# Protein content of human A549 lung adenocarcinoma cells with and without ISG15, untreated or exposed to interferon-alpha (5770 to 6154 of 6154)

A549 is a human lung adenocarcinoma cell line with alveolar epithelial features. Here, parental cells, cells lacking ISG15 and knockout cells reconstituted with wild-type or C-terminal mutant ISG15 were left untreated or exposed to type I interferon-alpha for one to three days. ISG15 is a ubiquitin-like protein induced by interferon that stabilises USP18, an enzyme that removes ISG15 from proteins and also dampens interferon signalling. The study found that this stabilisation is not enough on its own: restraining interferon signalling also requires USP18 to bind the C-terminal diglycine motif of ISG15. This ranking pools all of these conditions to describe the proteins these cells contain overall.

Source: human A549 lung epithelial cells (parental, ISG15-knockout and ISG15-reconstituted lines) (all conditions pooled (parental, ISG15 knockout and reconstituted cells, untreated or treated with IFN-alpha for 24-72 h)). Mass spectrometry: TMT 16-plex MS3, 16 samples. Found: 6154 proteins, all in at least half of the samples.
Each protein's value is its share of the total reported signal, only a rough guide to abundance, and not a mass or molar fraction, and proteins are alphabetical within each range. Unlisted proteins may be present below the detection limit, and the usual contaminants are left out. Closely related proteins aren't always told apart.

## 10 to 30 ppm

| gene name | accession | protein name |
| --- | --- | --- |
| ADNP2 | Q6IQ32 | Activity-dependent neuroprotector homeobox protein 2 |
| ALAD | P13716 | Delta-aminolevulinic acid dehydratase |
| ANKZF1 | Q9H8Y5 | tRNA endonuclease ANKZF1 |
| C19orf25 | Q9UFG5 | UPF0449 protein C19orf25 |
| CENPA | P49450 | Histone H3-like centromeric protein A |
| FARP1 | Q9Y4F1 | FERM, ARHGEF and pleckstrin domain-containing protein 1 |
| FCGRT | P55899 | IgG receptor FcRn large subunit p51 |
| FGFR1OP2 | Q9NVK5 | FGFR1 oncogene partner 2 |
| GATC | O43716 | Glutamyl-tRNA(Gln) amidotransferase subunit C, mitochondrial |
| INPP4A | Q96PE3 | Inositol polyphosphate-4-phosphatase type I A |
| MTFR1 | Q15390 | Mitochondrial fission regulator 1 |
| SETD1B | Q9UPS6 | Histone-lysine N-methyltransferase SETD1B |
| SRR | Q9GZT4 | Serine racemase |
| TMUB1 | Q9BVT8 | Transmembrane and ubiquitin-like domain-containing protein 1 |
| VPS52 | Q8N1B4 | Vacuolar protein sorting-associated protein 52 homolog |

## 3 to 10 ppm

| gene | accession | protein name |
| --- | --- | --- |
| AAGAB | Q6PD74 | Alpha- and gamma-adaptin-binding protein p34 |
| ACTR5 | Q9H9F9 | Actin-related protein 5 |
| ADAM15 | Q13444 | Disintegrin and metalloproteinase domain-containing protein 15 |
| ADAMTS15 | Q8TE58 | A disintegrin and metalloproteinase with thrombospondin motifs 15 |
| ADGRG2 | Q8IZP9 | Adhesion G-protein coupled receptor G2 |
| ADSS1 | Q8N142 | Adenylosuccinate synthetase isozyme 1 |
| AGPAT1 | Q99943 | 1-acyl-sn-glycerol-3-phosphate acyltransferase alpha |
| AMFR | Q9UKV5 | E3 ubiquitin-protein ligase AMFR |
| ANKIB1 | Q9P2G1 | Ankyrin repeat and IBR domain-containing protein 1 |
| ANKRD13C-DT | Q9XRX5 | Putative uncharacterized protein ANKRD13C-DT |
| ANKRD40 | Q6AI12 | Ankyrin repeat domain-containing protein 40 |
| ANKS3 | Q6ZW76 | Ankyrin repeat and SAM domain-containing protein 3 |
| AP1AR | Q63HQ0 | AP-1 complex-associated regulatory protein |
| AP5M1 | Q9H0R1 | AP-5 complex subunit mu-1 |
| APBB2 | Q92870 | Amyloid beta precursor protein binding family B member 2 |
| APOBEC3C | Q9NRW3 | DNA dC->dU-editing enzyme APOBEC-3C |
| APOBEC3F | Q8IUX4 | DNA dC->dU-editing enzyme APOBEC-3F |
| APOL3 | O95236 | Apolipoprotein L3 |
| AR | P10275 | Androgen receptor |
| ARAF | P10398 | Serine/threonine-protein kinase A-Raf |
| ARL13B | Q3SXY8 | ADP-ribosylation factor-like protein 13B |
| ARMH3 | Q5T2E6 | Armadillo-like helical domain-containing protein 3 |
| ARRB1 | P49407 | Beta-arrestin-1 |
| AS3MT | Q9HBK9 | Arsenite methyltransferase |
| ASPM | Q8IZT6 | Abnormal spindle-like microcephaly-associated protein |
| ASRGL1 | Q7L266 | Isoaspartyl peptidase/L-asparaginase |
| ATG2A | Q2TAZ0 | Autophagy-related protein 2 homolog A |
| ATL1 | Q8WXF7 | Atlastin-1 |
| ATP11A | P98196 | Phospholipid-transporting ATPase IH |
| ATXN3 | P54252 | Ataxin-3 |
| BARD1 | Q99728 | BRCA1-associated RING domain protein 1 |
| BAZ2B | Q9UIF8 | Bromodomain adjacent to zinc finger domain protein 2B |
| BBC3 | Q9BXH1 | Bcl-2-binding component 3, isoforms 1/2 |
| BCL2L1 | Q07817 | Bcl-2-like protein 1 |
| BET1 | O15155 | BET1 homolog |
| BLOC1S3 | Q6QNY0 | Biogenesis of lysosome-related organelles complex 1 subunit 3 |
| BPGM | P07738 | Bisphosphoglycerate mutase |
| BRCA2 | P51587 | Breast cancer type 2 susceptibility protein |
| BRD3 | Q15059 | Bromodomain-containing protein 3 |
| BRMS1L | Q5PSV4 | Breast cancer metastasis-suppressor 1-like protein |
| BRPF1 | P55201 | Peregrin |
| BTC | P35070 | Probetacellulin |
| C12orf57 | Q99622 | Protein C10 |
| C1orf50 | Q9BV19 | Uncharacterized protein C1orf50 |
| C2CD2 | Q9Y426 | C2 domain-containing protein 2 |
| C2CD3 | Q4AC94 | C2 domain-containing protein 3 |
| C7orf25 | Q9BPX7 | UPF0415 protein C7orf25 |
| CA8 | P35219 | Carbonic anhydrase-related protein |
| CACFD1 | Q9UGQ2 | Calcium channel flower homolog |
| CAMKK1 | Q8N5S9 | Calcium/calmodulin-dependent protein kinase kinase 1 |
| CAMKK2 | Q96RR4 | Calcium/calmodulin-dependent protein kinase kinase 2 |
| CASP2 | P42575 | Caspase-2 |
| CASP9 | P55211 | Caspase-9 |
| CBS | P35520 | Cystathionine beta-synthase |
| CCDC92 | Q53HC0 | Coiled-coil domain-containing protein 92 |
| CCNB2 | O95067 | G2/mitotic-specific cyclin-B2 |
| CCNY | Q8ND76 | Cyclin-Y |
| CD14 | P08571 | Monocyte differentiation antigen CD14 |
| CD274 | Q9NZQ7 | Programmed cell death 1 ligand 1 |
| CDH7 | Q9ULB5 | Cadherin-7 |
| CELSR1 | Q9NYQ6 | Cadherin EGF LAG seven-pass G-type receptor 1 |
| CENPI | Q92674 | Centromere protein I |
| CENPL | Q8N0S6 | Centromere protein L |
| CENPN | Q96H22 | Centromere protein N |
| CENPT | Q96BT3 | Centromere protein T |
| CEP135 | Q66GS9 | Centrosomal protein of 135 kDa |
| CEP192 | Q8TEP8 | Centrosomal protein of 192 kDa |
| CEP250 | Q9BV73 | Centrosome-associated protein CEP250 |
| CEPT1 | Q9Y6K0 | Choline/ethanolaminephosphotransferase 1 |
| CES3 | Q6UWW8 | Carboxylesterase 3 |
| CFD | P00746 | Complement factor D |
| CFH | P08603 | Complement factor H |
| CHAC2 | Q8WUX2 | Glutathione-specific gamma-glutamylcyclotransferase 2 |
| CHD7 | Q9P2D1 | Chromodomain-helicase-DNA-binding protein 7 |
| CHEK1 | O14757 | Serine/threonine-protein kinase Chk1 |
| CIB1 | Q99828 | Calcium and integrin-binding protein 1 |
| CKAP2L | Q8IYA6 | Cytoskeleton-associated protein 2-like |
| CLDND1 | Q9NY35 | Claudin domain-containing protein 1 |
| CLSPN | Q9HAW4 | Claspin |
| CLTCL1 | P53675 | Clathrin heavy chain 2 |
| CLUAP1 | Q96AJ1 | Clusterin-associated protein 1 |
| CNOT2 | Q9NZN8 | CCR4-NOT transcription complex subunit 2 |
| CNTLN | Q9NXG0 | Centlein |
| CNTNAP3B | Q96NU0 | Contactin-associated protein-like 3B |
| COBL | O75128 | Protein cordon-bleu |
| COL12A1 | Q99715 | Collagen alpha-1(XII) chain |
| COX6A1 | P12074 | Cytochrome c oxidase subunit 6A1, mitochondrial |
| CPNE7 | Q9UBL6 | Copine-7 |
| CRELD2 | Q6UXH1 | Protein disulfide isomerase CRELD2 |
| CSF1 | P09603 | Macrophage colony-stimulating factor 1 |
| CTH | P32929 | Cystathionine gamma-lyase |
| CUEDC1 | Q9NWM3 | CUE domain-containing protein 1 |
| DCAF5 | Q96JK2 | DDB1- and CUL4-associated factor 5 |
| DCBLD1 | Q8N8Z6 | Discoidin, CUB and LCCL domain-containing protein 1 |
| DCP1A | Q9NPI6 | mRNA-decapping enzyme 1A |
| DGKH | Q86XP1 | Diacylglycerol kinase eta |
| DGUOK | Q16854 | Deoxyguanosine kinase, mitochondrial |
| DHRS2 | Q13268 | Dehydrogenase/reductase SDR family member 2, mitochondrial |
| DIPK2A | Q8NDZ4 | Divergent protein kinase domain 2A |
| DOHH | Q9BU89 | Deoxyhypusine hydroxylase |
| DPYD | Q12882 | Dihydropyrimidine dehydrogenase [NADP(+)] |
| DTWD1 | Q8N5C7 | tRNA-uridine aminocarboxypropyltransferase 1 |
| DUSP11 | O75319 | RNA/RNP complex-1-interacting phosphatase |
| DYNC2H1 | Q8NCM8 | Cytoplasmic dynein 2 heavy chain 1 |
| DYNC2I1 | Q8WVS4 | Cytoplasmic dynein 2 intermediate chain 1 |
| DYNC2I2 | Q96EX3 | Cytoplasmic dynein 2 intermediate chain 2 |
| EBAG9 | O00559 | Receptor-binding cancer antigen expressed on SiSo cells |
| EEIG1 | Q5T9C2 | Early estrogen-induced gene 1 protein |
| ELP5 | Q8TE02 | Elongator complex protein 5 |
| EMP3 | P54852 | Epithelial membrane protein 3 |
| ESCO1 | Q5FWF5 | N-acetyltransferase ESCO1 |
| ETV6 | P41212 | Transcription factor ETV6 |
| EVC2 | Q86UK5 | Limbin |
| EVL | Q9UI08 | Ena/VASP-like protein |
| EXOSC4 | Q9NPD3 | Exosome complex component RRP41 |
| EZH1 | Q92800 | Histone-lysine N-methyltransferase EZH1 |
| FA2H | Q7L5A8 | Fatty acid 2-hydroxylase |
| FAM3A | P98173 | Protein FAM3A |
| FAM83G | A6ND36 | Protein FAM83G |
| FBLN1 | P23142 | Fibulin-1 |
| FBXO30 | Q8TB52 | F-box only protein 30 |
| FEZ2 | Q9UHY8 | Fasciculation and elongation protein zeta-2 |
| FHIP1B | Q8N612 | FHF complex subunit HOOK-interacting protein 1B |
| FIG4 | Q92562 | Polyphosphoinositide phosphatase |
| FKTN | O75072 | Ribitol-5-phosphate transferase FKTN |
| FRK | P42685 | Tyrosine-protein kinase FRK |
| FSTL4 | Q6MZW2 | Follistatin-related protein 4 |
| FTSJ1 | Q9UET6 | tRNA (cytidine(32)/guanosine(34)-2'-O)-methyltransferase |
| FZD6 | O60353 | Frizzled-6 |
| GALNT14 | Q96FL9 | Polypeptide N-acetylgalactosaminyltransferase 14 |
| GFER | P55789 | FAD-linked sulfhydryl oxidase ALR |
| GINS4 | Q9BRT9 | DNA replication complex GINS protein SLD5 |
| GMEB1 | Q9Y692 | Glucocorticoid modulatory element-binding protein 1 |
| GPR39 | O43194 | G-protein coupled receptor 39 |
| GSTCD | Q8NEC7 | Glutathione S-transferase C-terminal domain-containing protein |
| GTF3A | Q92664 | Transcription factor IIIA |
| GTPBP8 | Q8N3Z3 | GTP-binding protein 8 |
| HAUS1 | Q96CS2 | HAUS augmin-like complex subunit 1 |
| HAUS3 | Q68CZ6 | HAUS augmin-like complex subunit 3 |
| HECTD4 | Q9Y4D8 | Probable E3 ubiquitin-protein ligase HECTD4 |
| HFE | Q30201 | Hereditary hemochromatosis protein |
| HJURP | Q8NCD3 | Holliday junction recognition protein |
| HSPB8 | Q9UJY1 | Heat shock protein beta-8 |
| HSPBAP1 | Q96EW2 | HSPB1-associated protein 1 |
| HTRA1 | Q92743 | Serine protease HTRA1 |
| HTRA2 | O43464 | Serine protease HTRA2, mitochondrial |
| IFT122 | Q9HBG6 | Intraflagellar transport protein 122 homolog |
| IFT20 | Q8IY31 | Intraflagellar transport protein 20 homolog |
| IFT43 | Q96FT9 | Intraflagellar transport protein 43 homolog |
| IFT46 | Q9NQC8 | Intraflagellar transport protein 46 homolog |
| IFT52 | Q9Y366 | Intraflagellar transport protein 52 homolog |
| ING4 | Q9UNL4 | Inhibitor of growth protein 4 |
| INTS15 | Q96N11 | Integrator complex subunit 15 |
| INTS5 | Q6P9B9 | Integrator complex subunit 5 |
| IQCB1 | Q15051 | IQ calmodulin-binding motif-containing protein 1 |
| IRF1 | P10914 | Interferon regulatory factor 1 |
| IRF3 | Q14653 | Interferon regulatory factor 3 |
| ITPKC | Q96DU7 | Inositol-trisphosphate 3-kinase C |
| KANSL3 | Q9P2N6 | KAT8 regulatory NSL complex subunit 3 |
| KATNB1 | Q9BVA0 | Katanin p80 WD40 repeat-containing subunit B1 |
| KCTD3 | Q9Y597 | BTB/POZ domain-containing protein KCTD3 |
| KDM5A | P29375 | Lysine-specific demethylase 5A |
| KDM5C | P41229 | Lysine-specific demethylase 5C |
| KHNYN | O15037 | Protein KHNYN |
| KIF3C | O14782 | Kinesin-like protein KIF3C |
| LATS1 | O95835 | Serine/threonine-protein kinase LATS1 |
| LDAF1 | Q96B96 | Lipid droplet assembly factor 1 |
| LPCAT4 | Q643R3 | Lysophospholipid acyltransferase LPCAT4 |
| LRRC14 | Q15048 | Leucine-rich repeat-containing protein 14 |
| LSM14B | Q9BX40 | Protein LSM14 homolog B |
| LZTS2 | Q9BRK4 | Leucine zipper putative tumor suppressor 2 |
| MADD | Q8WXG6 | MAP kinase-activating death domain protein |
| MAOA | P21397 | Amine oxidase [flavin-containing] A |
| MAPK7 | Q13164 | Mitogen-activated protein kinase 7 |
| MAU2 | Q9Y6X3 | MAU2 chromatid cohesion factor homolog |
| MCM10 | Q7L590 | Protein MCM10 homolog |
| MCM8 | Q9UJA3 | DNA helicase MCM8 |
| MCRIP2 | Q9BUT9 | MAPK regulated corepressor interacting protein 2 |
| MCRS1 | Q96EZ8 | Microspherule protein 1 |
| MED13L | Q71F56 | Mediator of RNA polymerase II transcription subunit 13-like |
| MED30 | Q96HR3 | Mediator of RNA polymerase II transcription subunit 30 |
| MELK | Q14680 | Maternal embryonic leucine zipper kinase |
| MEN1 | O00255 | Menin |
| MFSD4B | Q5TF39 | Sodium-dependent glucose transporter 1 |
| MGRN1 | O60291 | E3 ubiquitin-protein ligase MGRN1 |
| MGST2 | Q99735 | Microsomal glutathione S-transferase 2 |
| MINDY3 | Q9H8M7 | Ubiquitin carboxyl-terminal hydrolase MINDY-3 |
| MMP15 | P51511 | Matrix metalloproteinase-15 |
| MPC2 | O95563 | Mitochondrial pyruvate carrier 2 |
| MRM2 | Q9UI43 | rRNA methyltransferase 2, mitochondrial |
| MST1R | Q04912 | Macrophage-stimulating protein receptor |
| MTMR14 | Q8NCE2 | Phosphatidylinositol-3,5-bisphosphate 3-phosphatase MTMR14 |
| MTRFR | Q9H3J6 | Mitochondrial translation release factor in rescue |
| MUS81 | Q96NY9 | Structure-specific endonuclease subunit MUS81 |
| MZT2A | Q6P582 | Mitotic-spindle organizing protein 2A |
| NAGLU | P54802 | Alpha-N-acetylglucosaminidase |
| NANP | Q8TBE9 | N-acylneuraminate-9-phosphatase |
| NAT1 | P18440 | Arylamine N-acetyltransferase 1 |
| NCKIPSD | Q9NZQ3 | NCK-interacting protein with SH3 domain |
| NDFIP1 | Q9BT67 | NEDD4 family-interacting protein 1 |
| NDUFAF3 | Q9BU61 | NADH dehydrogenase [ubiquinone] 1 alpha subcomplex assembly factor 3 |
| NEIL3 | Q8TAT5 | Endonuclease 8-like 3 |
| NEU1 | Q99519 | Sialidase-1 |
| NEURL4 | Q96JN8 | Neuralized-like protein 4 |
| NFATC2IP | Q8NCF5 | NFATC2-interacting protein |
| NHSL1 | Q5SYE7 | NHS-like protein 1 |
| NKIRAS1 | Q9NYS0 | NF-kappa-B inhibitor-interacting Ras-like protein 1 |
| NLRC5 | Q86WI3 | Protein NLRC5 |
| NME6 | O75414 | Nucleoside diphosphate kinase 6 |
| NOL12 | Q9UGY1 | Nucleolar protein 12 |
| NOTCH3 | Q9UM47 | Neurogenic locus notch homolog protein 3 |
| NRG1 | Q02297 | Pro-neuregulin-1, membrane-bound isoform |
| NXT1 | Q9UKK6 | NTF2-related export protein 1 |
| ODF2 | Q5BJF6 | Outer dense fiber protein 2 |
| OLFML2A | Q68BL7 | Olfactomedin-like protein 2A |
| OSBPL5 | Q9H0X9 | Oxysterol-binding protein-related protein 5 |
| OSBPL6 | Q9BZF3 | Oxysterol-binding protein-related protein 6 |
| PAAF1 | Q9BRP4 | Proteasomal ATPase-associated factor 1 |
| PAAT | Q9H8K7 | ATPase PAAT |
| PCDH7 | O60245 | Protocadherin-7 |
| PCNX1 | Q96RV3 | Pecanex-like protein 1 |
| PDE6D | O43924 | Retinal rod rhodopsin-sensitive cGMP 3',5'-cyclic phosphodiesterase subunit delta |
| PDE8B | O95263 | High affinity cAMP-specific and IBMX-insensitive 3',5'-cyclic phosphodiesterase 8B |
| PDGFRL | Q15198 | Platelet-derived growth factor receptor-like protein |
| PGS1 | Q32NB8 | CDP-diacylglycerol--glycerol-3-phosphate 3-phosphatidyltransferase, mitochondrial |
| PHAF1 | Q9BSU1 | Phagosome assembly factor 1 |
| PHC1 | P78364 | Polyhomeotic-like protein 1 |
| PIKFYVE | Q9Y2I7 | 1-phosphatidylinositol 3-phosphate 5-kinase |
| PITHD1 | Q9GZP4 | PITH domain-containing protein 1 |
| PITPNM2 | Q9BZ72 | Membrane-associated phosphatidylinositol transfer protein 2 |
| PLK1 | P53350 | Serine/threonine-protein kinase PLK1 |
| PNMA2 | Q9UL42 | Paraneoplastic antigen Ma2 |
| POLE2 | P56282 | DNA polymerase epsilon subunit 2 |
| POLE4 | Q9NR33 | DNA polymerase epsilon subunit 4 |
| POMP | Q9Y244 | Proteasome maturation protein |
| PPP1R13L | Q8WUF5 | RelA-associated inhibitor |
| PPP1R14A | Q96A00 | Protein phosphatase 1 regulatory subunit 14A |
| PPP1R16A | Q96I34 | Protein phosphatase 1 regulatory subunit 16A |
| PRDM11 | Q9NQV5 | PR domain-containing protein 11 |
| PRMT9 | Q6P2P2 | Protein arginine N-methyltransferase 9 |
| PRR14 | Q9BWN1 | Proline-rich protein 14 |
| PSMG3 | Q9BT73 | Proteasome assembly chaperone 3 |
| PTPRE | P23469 | Receptor-type tyrosine-protein phosphatase epsilon |
| Q9P0W5 | Q9P0W5 | ####Isoform 5 of Schwannomin-interacting protein 1 |
| R3HCC1L | Q7Z5L2 | Coiled-coil domain-containing protein R3HCC1L |
| RAB22A | Q9UL26 | Ras-related protein Rab-22A |
| RAB24 | Q969Q5 | Ras-related protein Rab-24 |
| RAB3IL1 | Q8TBN0 | Guanine nucleotide exchange factor for Rab-3A |
| RAD51C | O43502 | DNA repair protein RAD51 homolog 3 |
| RALBP1 | Q15311 | RalA-binding protein 1 |
| RAP2C | Q9Y3L5 | Ras-related protein Rap-2c |
| RFT1 | Q96AA3 | Man(5)GlcNAc(2)-PP-dolichol translocation protein RFT1 |
| RIN1 | Q13671 | Ras and Rab interactor 1 |
| RLIM | Q9NVW2 | E3 ubiquitin-protein ligase RLIM |
| RNASEH1 | O60930 | Ribonuclease H1 |
| RNASEH2C | Q8TDP1 | Ribonuclease H2 subunit C |
| RNF111 | Q6ZNA4 | E3 ubiquitin-protein ligase Arkadia |
| ROR2 | Q01974 | Tyrosine-protein kinase transmembrane receptor ROR2 |
| RPS6KB2 | Q9UBS0 | Ribosomal protein S6 kinase beta-2 |
| RRM2B | Q7LG56 | Ribonucleoside-diphosphate reductase subunit M2 B |
| RSPRY1 | Q96DX4 | RING finger and SPRY domain-containing protein 1 |
| RTL8C | A6ZKI3 | Retrotransposon Gag-like protein 8C |
| S1PR3 | Q99500 | Sphingosine 1-phosphate receptor 3 |
| SBF1 | O95248 | Myotubularin-related protein 5 |
| SCAND1 | P57086 | SCAN domain-containing protein 1 |
| SCD5 | Q86SK9 | Stearoyl-CoA desaturase 5 |
| SCLY | Q96I15 | Selenocysteine lyase |
| SEC11C | Q9BY50 | Signal peptidase complex catalytic subunit SEC11C |
| SEC14L2 | O76054 | SEC14-like protein 2 |
| SEC14L4 | Q9UDX3 | SEC14-like protein 4 |
| SECISBP2 | Q96T21 | Selenocysteine insertion sequence-binding protein 2 |
| SELENOS | Q9BQE4 | Selenoprotein S |
| SGCB | Q16585 | Beta-sarcoglycan |
| SHARPIN | Q9H0F6 | Sharpin |
| SHKBP1 | Q8TBC3 | SH3KBP1-binding protein 1 |
| SIPA1 | Q96FS4 | Signal-induced proliferation-associated protein 1 |
| SLBP | Q14493 | Histone RNA hairpin-binding protein |
| SLC16A2 | P36021 | Monocarboxylate transporter 8 |
| SLC19A1 | P41440 | Reduced folate transporter |
| SLC22A4 | Q9H015 | Solute carrier family 22 member 4 |
| SLC25A40 | Q8TBP6 | Mitochondrial glutathione transporter SLC25A40 |
| SLC9A6 | Q92581 | Sodium/hydrogen exchanger 6 |
| SLX4 | Q8IY92 | Structure-specific endonuclease subunit SLX4 |
| SMOX | Q9NWM0 | Spermine oxidase |
| SNAP25 | P60880 | Synaptosomal-associated protein 25 |
| SNX13 | Q9Y5W8 | Sorting nexin-13 |
| SNX14 | Q9Y5W7 | Sorting nexin-14 |
| SORL1 | Q92673 | Sortilin-related receptor |
| SOWAHC | Q53LP3 | Ankyrin repeat domain-containing protein SOWAHC |
| SOX13 | Q9UN79 | Transcription factor SOX-13 |
| SP4 | Q02446 | Transcription factor Sp4 |
| SSH1 | Q8WYL5 | Protein phosphatase Slingshot homolog 1 |
| SSX2IP | Q9Y2D8 | Afadin- and alpha-actinin-binding protein |
| STBD1 | O95210 | Starch-binding domain-containing protein 1 |
| STK25 | O00506 | Serine/threonine-protein kinase 25 |
| STX16 | O14662 | Syntaxin-16 |
| SUMF1 | Q8NBK3 | Formylglycine-generating enzyme |
| SYVN1 | Q86TM6 | E3 ubiquitin-protein ligase synoviolin |
| TARBP1 | Q13395 | tRNA (guanosine(18)-2'-O)-methyltransferase TARBP1 |
| TBC1D10A | Q9BXI6 | TBC1 domain family member 10A |
| TBC1D24 | Q9ULP9 | TBC1 domain family member 24 |
| TBC1D2B | Q9UPU7 | TBC1 domain family member 2B |
| TEC | P42680 | Tyrosine-protein kinase Tec |
| TECPR2 | O15040 | Tectonin beta-propeller repeat-containing protein 2 |
| TELO2 | Q9Y4R8 | Telomere length regulation protein TEL2 homolog |
| TEPSIN | Q96N21 | AP-4 complex accessory subunit Tepsin |
| TERF1 | P54274 | Telomeric repeat-binding factor 1 |
| TFAP4 | Q01664 | Transcription factor AP-4 |
| TGFBRAP1 | Q8WUH2 | Transforming growth factor-beta receptor-associated protein 1 |
| TICRR | Q7Z2Z1 | Treslin |
| TIMM17B | O60830 | Mitochondrial import inner membrane translocase subunit Tim17-B |
| TIMP1 | P01033 | Metalloproteinase inhibitor 1 |
| TMEM177 | Q53S58 | Transmembrane protein 177 |
| TMEM184B | Q9Y519 | Transmembrane protein 184B |
| TMEM97 | Q5BJF2 | Sigma intracellular receptor 2 |
| TNFRSF1A | P19438 | Tumor necrosis factor receptor superfamily member 1A |
| TNRC18 | O15417 | Trinucleotide repeat-containing gene 18 protein |
| TNRC6A | Q8NDV7 | Trinucleotide repeat-containing gene 6A protein |
| TRPM7 | Q96QT4 | Transient receptor potential cation channel subfamily M member 7 |
| TTC21B | Q7Z4L5 | Tetratricopeptide repeat protein 21B |
| TTF2 | Q9UNY4 | Transcription termination factor 2 |
| TUBE1 | Q9UJT0 | Tubulin epsilon chain |
| TWNK | Q96RR1 | Twinkle mtDNA helicase |
| TXNIP | Q9H3M7 | Thioredoxin-interacting protein |
| TYSND1 | Q2T9J0 | Peroxisomal leader peptide-processing protease |
| UBAC2 | Q8NBM4 | Ubiquitin-associated domain-containing protein 2 |
| UBN2 | Q6ZU65 | Ubinuclein-2 |
| ULK1 | O75385 | Serine/threonine-protein kinase ULK1 |
| UNC119B | A6NIH7 | Protein unc-119 homolog B |
| USP19 | O94966 | Ubiquitin carboxyl-terminal hydrolase 19 |
| USP33 | Q8TEY7 | Ubiquitin carboxyl-terminal hydrolase 33 |
| VPS13B | Q7Z7G8 | Intermembrane lipid transfer protein VPS13B |
| VPS37C | A5D8V6 | Vacuolar protein sorting-associated protein 37C |
| WDCP | Q9H6R7 | WD repeat and coiled-coil-containing protein |
| WDR35 | Q9P2L0 | WD repeat-containing protein 35 |
| WDR41 | Q9HAD4 | WD repeat-containing protein 41 |
| WDR59 | Q6PJI9 | GATOR2 complex protein WDR59 |
| WDR7 | Q9Y4E6 | WD repeat-containing protein 7 |
| WDR89 | Q96FK6 | WD repeat-containing protein 89 |
| WHAMM | Q8TF30 | WASP homolog-associated protein with actin, membranes and microtubules |
| WWP2 | O00308 | NEDD4-like E3 ubiquitin-protein ligase WWP2 |
| XYLB | O75191 | Xylulose kinase |
| XYLT2 | Q9H1B5 | Xylosyltransferase 2 |
| YIPF6 | Q96EC8 | Protein YIPF6 |
| YRDC | Q86U90 | Threonylcarbamoyl-AMP synthase |
| ZBTB1 | Q9Y2K1 | Zinc finger and BTB domain-containing protein 1 |
| ZBTB41 | Q5SVQ8 | Zinc finger and BTB domain-containing protein 41 |
| ZCCHC17 | Q9NP64 | Zinc finger CCHC domain-containing protein 17 |
| ZDHHC6 | Q9H6R6 | Palmitoyltransferase ZDHHC6 |
| ZFYVE26 | Q68DK2 | Zinc finger FYVE domain-containing protein 26 |
| ZFYVE9 | O95405 | Zinc finger FYVE domain-containing protein 9 |
| ZHX2 | Q9Y6X8 | Zinc fingers and homeoboxes protein 2 |
| ZKSCAN1 | P17029 | Zinc finger protein with KRAB and SCAN domains 1 |
| ZNF106 | Q9H2Y7 | Zinc finger protein 106 |
| ZNF292 | O60281 | Zinc finger protein 292 |
| ZNF567 | Q8N184 | Zinc finger protein 567 |
| ZNHIT2 | Q9UHR6 | Zinc finger HIT domain-containing protein 2 |
| ZSCAN26 | Q16670 | Zinc finger and SCAN domain-containing protein 26 |

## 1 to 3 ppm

| gene | protein id | name |
| --- | --- | --- |
| BTBD1 | Q9H0C5 | BTB/POZ domain-containing protein 1 |
| CACNA1B | Q00975 | Voltage-dependent N-type calcium channel subunit alpha-1B |
| CFB | P00751 | Complement factor B |
| DDR1 | Q08345 | Epithelial discoidin domain-containing receptor 1 |
| DENND5B | Q6ZUT9 | DENN domain-containing protein 5B |
| IGFN1 | Q86VF2 | Immunoglobulin-like and fibronectin type III domain-containing protein 1 |
| KLHL13 | Q9P2N7 | Kelch-like protein 13 |
| L1RE1 | Q9UN81 | LINE-1 retrotransposable element ORF1 protein |
| RNF10 | Q8N5U6 | E3 ubiquitin-protein ligase RNF10 |
| SLC5A6 | Q9Y289 | Sodium-dependent multivitamin transporter |
| TIMP4 | Q99727 | Metalloproteinase inhibitor 4 |
| TRMT11 | Q7Z4G4 | tRNA (guanine(10)-N(2))-methyltransferase TRMT11 |